Title: NP_001230406.1 26S proteasome non-ATPase regulatory subunit 2, Sus scrofa

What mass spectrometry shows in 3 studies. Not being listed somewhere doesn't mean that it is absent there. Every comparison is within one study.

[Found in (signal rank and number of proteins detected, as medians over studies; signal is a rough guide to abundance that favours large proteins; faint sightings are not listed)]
* muscle satellite cells; no. 430 of 2700 (1 study)
* heart; no. 550 of 1700 (1 study)
* skeletal muscle (thigh); no. 560 of 1700 (1 study)
* skeletal muscle (upper arm); no. 580 of 1600 (1 study)
* skeletal muscle; no. 620 of 1800 (2 studies, 500 to 740)